Title: Bos taurus Aldehyde dehydrogenase family 3 member B1 (ALDH3B1)

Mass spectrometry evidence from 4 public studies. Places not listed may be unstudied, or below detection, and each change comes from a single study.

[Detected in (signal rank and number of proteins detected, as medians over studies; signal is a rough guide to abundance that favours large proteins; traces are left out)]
milk somatic cells  #710 of 1500 (1 study)
myoblasts  #2200 of 4800 (1 study)

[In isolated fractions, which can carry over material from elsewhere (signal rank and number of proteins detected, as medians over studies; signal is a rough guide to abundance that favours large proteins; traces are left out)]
uterine fluid, extracellular vesicles  #290 of 1600 (2 studies, 70 to 500)

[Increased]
primary bovine myoblast lines derived from skeletal muscle and expanded in culture | conventional differentiation medium vs undifferentiated myoblasts in myoblast medium | 2.3× (n=2)